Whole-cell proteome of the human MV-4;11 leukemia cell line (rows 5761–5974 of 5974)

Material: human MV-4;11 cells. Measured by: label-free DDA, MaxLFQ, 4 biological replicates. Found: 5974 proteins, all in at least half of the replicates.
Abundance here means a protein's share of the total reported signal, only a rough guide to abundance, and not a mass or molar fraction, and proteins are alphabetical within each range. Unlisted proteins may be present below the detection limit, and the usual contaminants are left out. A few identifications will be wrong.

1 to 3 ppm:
ADCY7 Adenylate cyclase type 7
AHDC1 Transcription factor Gibbin
AKAP10 A-kinase anchor protein 10, mitochondrial
AKAP13 A-kinase anchor protein 13
ALG12 Dol-P-Man:Man(7)GlcNAc(2)-PP-Dol alpha-1,6-mannosyltransferase
ALKBH7 Alpha-ketoglutarate-dependent dioxygenase alkB homolog 7, mitochondrial
ANGEL2 Protein angel homolog 2
ANKRD52 Serine/threonine-protein phosphatase 6 regulatory ankyrin repeat subunit C
AP4E1 AP-4 complex subunit epsilon-1
APBB1 Amyloid beta precursor protein binding family B member 1
ARHGAP12 Rho GTPase-activating protein 12
ASRGL1 Isoaspartyl peptidase/L-asparaginase
ATN1 Atrophin-1
ATP1B1 Sodium/potassium-transporting ATPase subunit beta-1
B4GALT3 Beta-1,4-galactosyltransferase 3
BAD Bcl2-associated agonist of cell death
BARD1 BRCA1-associated RING domain protein 1
BCL7B B-cell CLL/lymphoma 7 protein family member B
BOLA1 BolA-like protein 1
C9orf40 Uncharacterized protein C9orf40
CACUL1 CDK2-associated and cullin domain-containing protein 1
CASP9 Caspase-9
CCDC50 Coiled-coil domain-containing protein 50
CCNB2 G2/mitotic-specific cyclin-B2
CCNDBP1 Cyclin-D1-binding protein 1
CD36 Platelet glycoprotein 4
CDC26 Anaphase-promoting complex subunit CDC26
CDC37L1 Hsp90 co-chaperone Cdc37-like 1
CDK17 Cyclin-dependent kinase 17
CENPP Centromere protein P
CENPT Centromere protein T
CLDND1 Claudin domain-containing protein 1
CNOT6 CCR4-NOT transcription complex subunit 6
CRTC2 CREB-regulated transcription coactivator 2
CSNK1G1 Casein kinase I isoform gamma-1
CYP2S1 Cytochrome P450 2S1
DENND6A Protein DENND6A
DERL2 Derlin-2
DFFB DNA fragmentation factor subunit beta
DHX34 Probable ATP-dependent RNA helicase DHX34
DNAAF2 Protein kintoun
DNAJB14 DnaJ homolog subfamily B member 14
DNM1 Dynamin-1
DPY19L1 Protein C-mannosyl-transferase DPY19L1
DTL Denticleless protein homolog
DTWD1 tRNA-uridine aminocarboxypropyltransferase 1
DVL3 Segment polarity protein dishevelled homolog DVL-3
EDEM1 ER degradation-enhancing alpha-mannosidase-like protein 1
EHD3 EH domain-containing protein 3
ELF2 ETS-related transcription factor Elf-2
ERF ETS domain-containing transcription factor ERF
FAM133B/FAM133A Protein FAM133B
FAM177A1 Protein FAM177A1
FAM204A Protein FAM204A
FBXL19 F-box/LRR-repeat protein 19
FIZ1 Flt3-interacting zinc finger protein 1
GBP4 Guanylate-binding protein 4
GGACT Gamma-glutamylaminecyclotransferase
GLRX2 Glutaredoxin-2, mitochondrial
GLTP Glycolipid transfer protein
GMEB1 Glucocorticoid modulatory element-binding protein 1
GNPDA2 Glucosamine-6-phosphate deaminase 2
GNPTAB N-acetylglucosamine-1-phosphotransferase subunits alpha/beta
GOLM1 Golgi membrane protein 1
GPBP1L1 Vasculin-like protein 1
GPN3 GPN-loop GTPase 3
GRAP GRB2-related adapter protein
GTF2H5 General transcription factor IIH subunit 5
HAAO 3-hydroxyanthranilate 3,4-dioxygenase
HAGHL Hydroxyacylglutathione hydrolase-like protein
HDAC5 Histone deacetylase 5
HJURP Holliday junction recognition protein
HMGXB4 HMG domain-containing protein 4
HPSE Heparanase
INO80C INO80 complex subunit C
IQSEC1 IQ motif and SEC7 domain-containing protein 1
ITFG2 KICSTOR complex protein ITFG2
ITM2C Integral membrane protein 2C
KALRN Kalirin
KCNN4 Intermediate conductance calcium-activated potassium channel protein 4
LAMC1 Laminin subunit gamma-1
LIMK1 LIM domain kinase 1
LZTR1 Leucine-zipper-like transcriptional regulator 1
MAPK12 Mitogen-activated protein kinase 12
ME1 NADP-dependent malic enzyme
MED30 Mediator of RNA polymerase II transcription subunit 30
MED31 Mediator of RNA polymerase II transcription subunit 31
MFAP3/MFAP3L Microfibril-associated glycoprotein 3
MGST1 Microsomal glutathione S-transferase 1
MMS22L Protein MMS22-like
MNT Max-binding protein MNT
MOCS2 Molybdopterin synthase catalytic subunit
MRPL52 Large ribosomal subunit protein mL52
MRS2 Magnesium transporter MRS2 homolog, mitochondrial
MTERF3 Transcription termination factor 3, mitochondrial
MTERF4 Transcription termination factor 4, mitochondrial
MTFR2 Mitochondrial fission regulator 2
MYSM1 Deubiquitinase MYSM1
NCOA6 Nuclear receptor coactivator 6
NIN Ninein
NLRP3 NACHT, LRR and PYD domains-containing protein 3
NR1H2 Oxysterols receptor LXR-beta
NT5DC3 5'-nucleotidase domain-containing protein 3
NTAQ1 Protein N-terminal glutamine amidohydrolase
NUDT6 Nucleoside diphosphate-linked moiety X motif 6
NUFIP1 FMR1-interacting protein NUFIP1
OAS2 2'-5'-oligoadenylate synthase 2
OBI1 ORC ubiquitin ligase 1
OGFRL1 Opioid growth factor receptor-like protein 1
OSBPL2 Oxysterol-binding protein-related protein 2
PARP8 Protein mono-ADP-ribosyltransferase PARP8
PARVB Beta-parvin
PDK3 [Pyruvate dehydrogenase (acetyl-transferring)] kinase isozyme 3, mitochondrial
PHACTR2 Phosphatase and actin regulator 2
PHC3 Polyhomeotic-like protein 3
PKN2 Serine/threonine-protein kinase N2
PKNOX1 Homeobox protein PKNOX1
PODXL2 Podocalyxin-like protein 2
POT1 Protection of telomeres protein 1
PRMT6 Protein arginine N-methyltransferase 6
PRR3 Proline-rich protein 3
PRRC2B Protein PRRC2B
PSMG4 Proteasome assembly chaperone 4
PXN Paxillin
RAB20 Ras-related protein Rab-20
RAD51AP1 RAD51-associated protein 1
RAD54B DNA repair and recombination protein RAD54B
RAP1GAP2 Rap1 GTPase-activating protein 2
RBM23 Probable RNA-binding protein 23
RC3H1 Roquin-1
RCCD1 RCC1 domain-containing protein 1
REEP3 Receptor expression-enhancing protein 3
RELB Transcription factor RelB
RNASEH1 Ribonuclease H1
RNF14 E3 ubiquitin-protein ligase RNF14
RNFT1 E3 ubiquitin-protein ligase RNFT1
RTN2 Reticulon-2
SERINC3 Serine incorporator 3
SIGLEC7 Sialic acid-binding Ig-like lectin 7
SLC20A2 Sodium-dependent phosphate transporter 2
SLC25A17 Peroxisomal membrane protein PMP34
SLC31A1 High affinity copper uptake protein 1
SLC35A3 UDP-N-acetylglucosamine transporter
SLC35B3 Adenosine 3'-phospho 5'-phosphosulfate transporter 2
SLC66A3 Solute carrier family 66 member 3
SLC9A1 Sodium/hydrogen exchanger 1
SMAD5 Mothers against decapentaplegic homolog 5
SMIM15 Small integral membrane protein 15
SPATS2L SPATS2-like protein
SPICE1 Spindle and centriole-associated protein 1
ST14 Suppressor of tumorigenicity 14 protein
STK25 Serine/threonine-protein kinase 25
TAF5L TAF5-like RNA polymerase II p300/CBP-associated factor-associated factor 65 kDa subunit 5L
TBC1D22B TBC1 domain family member 22B
TDRKH Tudor and KH domain-containing protein
TFEB Transcription factor EB
TFR2 Transferrin receptor protein 2
TLK1 Serine/threonine-protein kinase tousled-like 1
TMBIM6 Bax inhibitor 1
TMC8 Transmembrane channel-like protein 8
TMCO6 Transmembrane and coiled-coil domain-containing protein 6
TMEM106B Transmembrane protein 106B
TMEM50A Transmembrane protein 50A
TNS1 Tensin-1
TP53 Cellular tumor antigen p53
TP53I11 Tumor protein p53-inducible protein 11
TRAPPC2/TRAPPC2B Trafficking protein particle complex subunit 2
TRIM13 E3 ubiquitin-protein ligase TRIM13
TRIT1 tRNA dimethylallyltransferase
TSC1 Hamartin
TSR2 Pre-rRNA-processing protein TSR2 homolog
UACA Uveal autoantigen with coiled-coil domains and ankyrin repeats
UBE3B Ubiquitin-protein ligase E3B
VAMP4 Vesicle-associated membrane protein 4
YEATS2 YEATS domain-containing protein 2
YOD1 Ubiquitin thioesterase OTU1
ZBED1 E3 SUMO-protein ligase ZBED1
ZC3H12D Probable ribonuclease ZC3H12D
ZC3H8 Zinc finger CCCH domain-containing protein 8
ZFC3H1 Zinc finger C3H1 domain-containing protein
ZNF184 Zinc finger protein 184
ZNF195 Zinc finger protein 195
ZNF280D Zinc finger protein 280D
ZNF324/ZNF324B Zinc finger protein 324A
ZNF511 Zinc finger protein 511
ZNF593 Zinc finger protein 593
ZNF609 Zinc finger protein 609
ZNF654 Zinc finger protein 654
ZNF740 Zinc finger protein 740
ZNF865 Zinc finger protein 865

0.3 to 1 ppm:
AGT Angiotensinogen
CCR2 C-C chemokine receptor type 2
CKAP2L Cytoskeleton-associated protein 2-like
CNST Consortin
CSNK1G3 Casein kinase I isoform gamma-3
GGT7 Glutathione hydrolase 7
IP6K1 Inositol hexakisphosphate kinase 1
ITFG1 T-cell immunomodulatory protein
LRP8 Low-density lipoprotein receptor-related protein 8
LYRM2 LYR motif-containing protein 2
MGAT5 Alpha-1,6-mannosylglycoprotein 6-beta-N-acetylglucosaminyltransferase A
MTMR10 Myotubularin-related protein 10
NDUFAF5 Arginine-hydroxylase NDUFAF5, mitochondrial
PACS2 Phosphofurin acidic cluster sorting protein 2
PI4K2B Phosphatidylinositol 4-kinase type 2-beta
PLXDC2 Plexin domain-containing protein 2
PPFIBP2 Liprin-beta-2
RAB33B Ras-related protein Rab-33B
SCNM1 Sodium channel modifier 1
SLC35B1 Solute carrier family 35 member B1
SLC38A9 Neutral amino acid transporter 9
SURF2 Surfeit locus protein 2
UBALD1 UBA-like domain-containing protein 1
YY2 Transcription factor YY2